## Zdhhc20 (Palmitoyltransferase ZDHHC20) in Mus musculus

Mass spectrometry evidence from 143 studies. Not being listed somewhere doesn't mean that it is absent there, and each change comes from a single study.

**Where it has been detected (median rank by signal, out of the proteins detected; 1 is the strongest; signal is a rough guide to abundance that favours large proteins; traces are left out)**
  γδT17 cells; #610 of 6100 (1 study)
  pancreatic cancer cells; #1600 of 7100 (1 study)
  peritoneal mast cells; #1700 of 4700 (1 study)
  tenocytes; #2100 of 6200 (1 study)
  2-cell embryo; #1500 of 2200 (1 study)
  pulmonary artery smooth muscle cells; #1500 of 2200 (1 study)
  peritoneal macrophages; #2700 of 6800 (1 study)
  lung fibroblasts; #2800 of 7100 (1 study)
  lymph node fibroblastic reticular cells; #1800 of 2800 (1 study)
  T-cell blasts; #2200 of 4100 (1 study)
  natural killer cells; #2400 of 4600 (2 studies, 2300 to 2400)
  calvarial osteoblasts; #2500 of 4800 (1 study)
  embryonic stem cells; #2800 of 6100 (3 studies, 1400 to 5500)
  colon epithelial cells; #3100 of 7300 (2 studies, 2700 to 3400)
  embryonic fibroblasts; #2900 of 6500 (18 studies, middle half 2400 to 3900)
  podocytes; #3200 of 7400 (1 study)
  hepatoma cells; #3500 of 8600 (1 study)
  pancreatic islets; #3400 of 8400 (3 studies, 2500 to 4100)
  bone marrow-derived macrophages; #3000 of 6400 (4 studies, 2100 to 3300)
  mast cells; #3000 of 6600 (1 study)
  induced regulatory T cells; #2400 of 3800 (1 study)
  NIH-3T3 cells; #3200 of 6800 (2 studies, 2200 to 4300)
  cortex; #3300 of 6700 (1 study)
  activated CD4+ T cells; #2700 of 4400 (1 study)
  sciatic nerve; #3400 of 7000 (3 studies, 3200 to 3700)
  E0771 cells; #3200 of 6000 (1 study)
  colon epithelium (Mus musculus with Citrobacter rodentium); #3300 of 6300 (1 study)
  hypothalamus; #3500 of 7100 (3 studies, 3400 to 4900)
  lymph node T cells; #3500 of 7000 (1 study)
  peritoneal exudate cells; #2900 of 4700 (1 study)
  naive CD4+ T cells; #2600 of 3800 (1 study)
  leukemia stem cells; #3300 of 6100 (2 studies, 1700 to 4900)
  GT1-7 cells; #2800 of 4200 (1 study)
  kidney glomerulus; #4000 of 8800 (1 study)
  ML-1 cells; #3600 of 7000 (1 study)
  Pfa1 cells; #2800 of 4100 (1 study)
  T cells; #3800 of 7400 (1 study)
  hematopoietic progenitor cells; #3600 of 6600 (1 study)
  late 2-cell embryo; #3200 of 5200 (2 studies, 2900 to 3500)
  CD8+ T cells; #3700 of 6800 (10 studies, middle half 3400 to 3800)
  CD4+ T cells; #3900 of 7200 (4 studies, 2900 to 4600)
  pancreatic cancer organoids; #3500 of 5100 (1 study)
  cytotoxic T cells; #4000 of 6600 (5 studies, 3500 to 4300)
  pancreas; #4400 of 7900 (1 study)
  BV-2 cells; #4200 of 7100 (2 studies, 3600 to 4800)
  liver sinusoidal endothelial cells; #4100 of 6500 (1 study)
  CGR8 cells; #4000 of 6000 (1 study)
  BMA3.1A7 cells; #3800 of 5500 (1 study)
  gonadal white adipocytes; #4500 of 7600 (1 study)
  intestinal epithelial cells; #4400 of 7300 (1 study)
  B cells; #4300 of 6800 (2 studies, 4100 to 4500)
  blood myeloid cells; #4100 of 6000 (1 study)
  Th2 cells; #4500 of 7200 (1 study)
  cultured microglia; #4500 of 7000 (1 study)
  thoracic aorta; #4800 of 7900 (1 study)
  brain; #5100 of 8900 (4 studies, 3200 to 5700)
  IMG microglial cells; #4900 of 7700 (2 studies, 4800 to 5000)
  lung; #5100 of 8400 (5 studies, 4000 to 5700)
  ovary; #4900 of 7900 (1 study)
  cortical astrocytes; #4500 of 6500 (1 study)
  large intestine; #4800 of 7300 (1 study)
  microglia; #4900 of 7700 (2 studies, 3500 to 6300)
  anterior presomitic mesoderm; #4900 of 7500 (1 study)
  glomeruli; #5600 of 9700 (1 study)
  posterior presomitic mesoderm; #4900 of 7400 (1 study)
  activated B cells; #5100 of 7800 (2 studies, 4800 to 5300)
  kidney; #5500 of 8700 (2 studies, 3600 to 7400)
  somites; #5100 of 7500 (1 study)
  intestine; #5300 of 8000 (1 study)
  thymus; #5300 of 8000 (1 study)
  hippocampal neurons; #5300 of 8000 (1 study)
  fibroblasts; #5300 of 7900 (1 study)
  striatum; #5500 of 8300 (2 studies, 5300 to 5700)
  spleen; #5600 of 8300 (3 studies, 5300 to 5800)
  colon; #5900 of 9400 (2 studies, 5500 to 6400)
  spinal cord macrophages; #5600 of 8400 (1 study)
  thalamus; #5800 of 8800 (1 study)
  liver; #6400 of 9600 (2 studies, 5600 to 7200)

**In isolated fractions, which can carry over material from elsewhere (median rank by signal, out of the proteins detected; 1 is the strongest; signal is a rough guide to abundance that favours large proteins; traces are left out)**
  B16-F1R2 cells, extracellular vesicles; #160 of 1500 (1 study)
  B16-F1 cells, extracellular vesicles; #270 of 1500 (1 study)
  B16-F10 cells, extracellular vesicles; #380 of 1500 (1 study)
  RAW264.7 cells, phagosomes; #610 of 2800 (1 study)
  T-cell blasts, T-cell immunological synaptosomes; #760 of 3300 (1 study)
  T-cell blasts, exosomes; #790 of 3100 (1 study)
  bone marrow, membranes; #2100 of 8500 (1 study)

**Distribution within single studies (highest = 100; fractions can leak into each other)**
  sciatic nerve 100, dorsal spinal cord 82, paw skin 56, dorsal root ganglion 44

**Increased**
  splenic CD23+ B cells from mice, purified and stimulated in vitro; TLR9 ligand added vs none, in wild-type B cells stimulated with anti-IgM and anti-CD40: 1.5-fold (n=4)
  splenic CD23+ B cells from mice, purified and stimulated in vitro; TLR9 ligand added vs none, in Rock1 knockout B cells stimulated with anti-IgM and anti-CD40: 1.5-fold (n=4)
  membrane fraction of bone marrow cells from INR leukemic mice co-cultured with bone marrow endothelial cells; Compound 27 Elovl1 inhibitor (7 days) vs vehicle: 1.6-fold (n=3)
  brain of C57BL/6J mice; 4 weeks vs 1 week of age: 1.6-fold (n=9)
  primary CD4+ T cells from mice transduced with an empty vector; CD3/CD28 activation for 48 h vs non-stimulated, empty vector: 1.7-fold (n=4)
  EpCAM+ colonic epithelial cells sorted from distal colon of C57BL/6 mice; wild-type C. rodentium-attached cells (6 dpi) vs uninfected: 1.5-fold (n=3)
  EpCAM+ colonic epithelial cells sorted from distal colon of C57BL/6 mice; CRM12 C. rodentium-attached cells (6 dpi) vs uninfected: 1.5-fold (n=3)
  cultured primary mouse mast cells; IgE and IL-4 vs untreated: 1.5-fold (n=4)
  mouse embryonic fibroblast (MEF) cells; osmotic stress (sucrose 450 mosm/L, 24 h) vs control medium, both mock transfected: 3.3-fold (n=5)
  mouse embryonic fibroblast (MEF) cells; osmotic stress (sucrose 450 mosm/L, 24 h) vs control medium, both Bpgm knockdown: 3.1-fold (n=5)
  MutuDC dendritic cell line from mouse; bafilomycin A1 vs mock: 4.1-fold (n=3)
  sorted male germ cells from mouse testis; early pachytene vs zygotene spermatocytes: 1.6-fold (n=3)

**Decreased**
  splenic follicular B cells from mice, sorted and activated in culture with anti-IgM and IL-4 for 24 h; Myc knockout vs control: 2.1-fold (n=3)
  B cells purified from lymph nodes of adult C57BL/6 mice; anti-CD40 (40 h) vs naive: 1.5-fold (n=3)
  B cells purified from lymph nodes of adult C57BL/6 mice; anti-IgM (40 h) vs naive: 1.9-fold (n=3)
  C2C12 mouse myotubes; T-cadherin siRNA vs control siRNA: 1.7-fold (n=4)
  in vitro activated cytotoxic T lymphocytes from mouse, maintained in IL-2; Usp30 knockout vs wild type, both restimulated with anti-CD3 for 4.5 h plus cycloheximide: 1.7-fold (n=4)
  kidney of C57BL/6J mice; 4 weeks vs 1 week of age: 1.9-fold (n=10)
  Slc33a1 knockout KPK mouse lung cancer cells; Slc33a1 knockout with empty vector vs Slc33a1 cDNA add-back: 2-fold (n=3)
  leukemia stem cell-enriched GFP+Kit+ bone marrow cells from mice transplanted with LSK cells transduced with an oncogene; AML1-ETO-driven vs MLL-AF9-driven leukemia: 1.8-fold (n=4)
  quiescent primary lung fibroblasts from mice, grown to confluence in culture; 32 °C vs 37 °C, both in 350 mOsm/l medium: 1.6-fold (n=2)

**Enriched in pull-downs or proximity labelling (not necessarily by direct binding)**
  TurboID streptavidin pull-downs from mouse embryonic fibroblast cells; TurboID pull-down vs general negative control: 2.6-fold (n=5)
  streptavidin pull-downs from mouse HT-22 hippocampal cells; BACE1-BirA (24 h biotin) vs sham-transfected control (48 h biotin): quantified only in BACE1-BirA 24 h (n=3)
  acyl-biotin exchange pull-downs from immortalized mouse bone marrow-derived macrophages; hydroxylamine-treated vs no-hydroxylamine control, untreated cells: quantified only in untreated HA+ (n=3)
  acyl-biotin exchange pull-downs from immortalized mouse bone marrow-derived macrophages; hydroxylamine-treated vs no-hydroxylamine control, LPS-stimulated cells: quantified only in LPS HA+ (n=3)
  probe-labelled protein pull-downs from mouse PDA530 Met pancreatic cancer cells overexpressing ZDHHC20; ZDHHC20 Y181G vs wild-type ZDHHC20, both with C18-Bz palmitate probe: 120-fold (n=4)

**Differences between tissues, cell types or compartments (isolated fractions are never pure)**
  Mus musculus; dorsal spinal cord vs dorsal root ganglia: 1.9-fold higher (n=6)
  Mus musculus; sorted mast cells vs total peritoneal exudate cells: 3.7-fold higher (n=6)
  Mus musculus T-cell blasts; TIS vs parental cell lysate: 4.6-fold higher (n=3)
  Mus musculus T-cell blasts; exosomes vs parental cell lysate: 11-fold higher (n=3)
  Mus musculus T-cell blasts; TIS vs parental cell lysate: 39-fold higher (n=3)
  Mus musculus T-cell blasts; exosomes vs parental cell lysate: 26-fold higher (n=3)

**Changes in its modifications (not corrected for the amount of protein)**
  S330 phosphorylation (Q5Y5T1): mouse Ba/F3 pro-B cells expressing JAK2 V617F; MEK inhibitor vs DMSO: quantified only in DMSO (n=4)